**PE 17:1_18:2**

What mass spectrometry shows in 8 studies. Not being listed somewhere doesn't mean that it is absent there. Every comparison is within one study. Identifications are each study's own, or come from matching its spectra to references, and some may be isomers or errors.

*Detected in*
liver (Mus musculus) — 3 studies
ear skin (Mus musculus) — 2 studies
tongue (Homo sapiens) — 1 study
MIA PaCa-2 cells (Homo sapiens) — 1 study
adrenal gland (Mus musculus) — 1 study
brown adipose tissue (Mus musculus) — 1 study
kidney (Mus musculus) — 1 study
liver tumor (Mus musculus) — 1 study
feces (Mus musculus) — 1 study
CD8+ T cells (Mus musculus) — 1 study

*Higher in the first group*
brown adipose tissue of 8-10 week old male C57BL/6J mice | Fads2 knockout vs wild type | 2.1-fold (n=3)
feces of female C57BL/6J mice bearing subcutaneous tumors | high-cellulose purified diet with 8% inulin vs low-fiber purified diet, both with anti-PD-1 | 5.6-fold (n=6)
kidney of 8-10 week old male C57BL/6J mice | Fads2 knockout vs wild type | 2.3-fold (n=3)
liver of 8-10 week old male C57BL/6J mice | Fads2 knockout vs wild type | 1.8-fold (n=3)

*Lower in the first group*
activated splenic naive CD8+ T cells from male C57BL/6J mice, cultured with anti-CD3, anti-CD28 and IL-2 for 24 h | G6pd knockout vs G6pd control | 7.4-fold (n=3)
activated splenic CD8+ T cells from mice, cultured 24 h with anti-CD3, anti-CD28 and IL-2 | Pgd knockout vs Pgd flox/flox control | 2.1-fold (n=3)
ear skin of mice at 10 weeks of age | Spade vs wild type at 10 weeks | 2.1-fold (n=3)